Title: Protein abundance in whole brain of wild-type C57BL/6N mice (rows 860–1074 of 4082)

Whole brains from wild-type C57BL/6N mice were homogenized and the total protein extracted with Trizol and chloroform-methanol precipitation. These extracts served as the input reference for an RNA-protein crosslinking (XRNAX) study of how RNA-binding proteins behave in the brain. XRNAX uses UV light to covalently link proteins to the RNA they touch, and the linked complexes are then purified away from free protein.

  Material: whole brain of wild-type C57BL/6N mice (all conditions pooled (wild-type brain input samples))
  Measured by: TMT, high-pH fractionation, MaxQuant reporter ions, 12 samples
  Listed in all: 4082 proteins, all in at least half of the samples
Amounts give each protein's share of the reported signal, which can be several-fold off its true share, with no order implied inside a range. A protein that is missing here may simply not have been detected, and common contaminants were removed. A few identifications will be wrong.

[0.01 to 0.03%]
  Abi1
  Acot1
  Acox1
  Adam22
  Add2
  Agl
  Ahcyl2
  Ahsa1
  Ak4
  Akr1b8
  Akr7a2
  Aldh9a1
  Ap1b1
  Ap3d1
  Api5
  Aqp4
  Arf4
  Arhgef2
  Arl8a
  Armc1
  Arpc5l
  Atp2b4
  Atp6v0d1
  Atp6v1d
  Atp6v1f
  Auh
  Bag3
  Blvrb
  Bphl
  Bsg
  Bzw1
  C1qbp
  Caskin1
  Cbx3
  Cdc37
  Chmp4b
  Chordc1
  Clic1
  Clpb
  Cops4
  Cops6
  Cops7a
  Coro1a
  Cpne2
  Crk
  Csde1
  Csnk2a2
  Ctsa
  Ctsz
  Cyb5a
  Ddah2
  Dhrs4
  Dlg1
  Dlst
  Dmxl2
  Dnaja2
  Dnajc5
  Eif1
  Eif3i
  Elavl1
  Emd
  Enah
  Ensa
  Epn1
  Eprs1
  Erc1
  Ergic1
  Farsa
  Farsb
  Fech
  Fkbp2
  Fkbp4
  Flot2
  Fubp1
  Fundc2
  Gabarapl2
  Glrx3
  Gm2a
  Gmppb
  Gnas
  Gpd1
  Gpd1l
  Gprin1
  Gria2
  Gsk3b
  Gspt1
  Gstt1
  Hmgb2
  Hsd17b10
  Hsd17b4
  Iars1
  Ilf2
  Iqsec1
  Itgb1
  Itpa
  Kars1
  L1cam
  Lcp1
  Lims1
  Lrpap1
  Lrpprc
  Maob
  Mif
  Mtch2
  Mtx3
  Mybbp1a
  Myo15a
  Myo1c
  Naa50
  Nampt
  Nap1l1
  Nap1l5
  Naxe
  Ndufa12
  Ndufa5
  Ndufaf2
  Ndufb11
  Ndufs4
  Ndufv2
  Ndufv3
  Niban2
  Nudt21
  Oga
  Ogt
  Omp
  Opcml
  Pcca
  Pcp4
  Pcsk1n
  Pdcd5
  Pdia6
  Pdlim4
  Pdxk
  Pfkl
  Pgls
  Pgm2
  Phpt1
  Pkia
  Plcb1
  Plin3
  Plpbp
  Pnp
  Por
  Ppp5c
  Ppp6c
  Prkacb
  Psmb1
  Psmb3
  Psmb4
  Psmb6
  Psmc6
  Ptpn11
  Purb
  Rab18
  Rab21
  Rab31
  Rab6a
  Rap1b
  Rars1
  Rdx
  Rhog
  Rph3a
  Rpl11
  Rpl27
  Rpl30
  Rpl8
  Rps15a
  Rps19
  Rps7
  Rras2
  Ruvbl1
  S100a13
  Sacm1l
  Scg2
  Septin3
  Septin4
  Septin8
  Sfxn5
  Sh3gl1
  Slc12a5
  Slc1a2
  Slc4a4
  Slc6a11
  Sncb
  Snta1
  Snx2
  Snx27
  Snx6
  Spcs2
  Srgap2
  Srr
  Srrt
  Stat3
  Sv2a
  Tmed7
  Tnr
  Tns3
  Tpm3-rs7
  Tppp
  Tra2b
  Trap1
  Tuba4a
  Ube2i
  Ubl4a
  Uggt1
  Uqcrfs1
  Utrn
  Vamp3
  Vars1
  Vps13d
  Xpnpep1
  Ybx1
  Ywhab
  Zc2hc1a
  Zmpste24